== Vitis vinifera VIT_05s0077g01550 (Bet_v_1 domain-containing protein) ==

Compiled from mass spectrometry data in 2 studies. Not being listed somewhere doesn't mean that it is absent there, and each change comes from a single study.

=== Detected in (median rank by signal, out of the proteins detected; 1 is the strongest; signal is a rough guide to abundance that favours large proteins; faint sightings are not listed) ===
• leaf | #1700 of 2900 (1 study)

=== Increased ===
• veraison vs pre-veraison, in berry mesocarp of Niagara Rosada grapevine: quantified only in Veraison (n=3)
• post-veraison vs pre-veraison, in berry mesocarp of Niagara Rosada grapevine: quantified only in Post-veraison (n=3)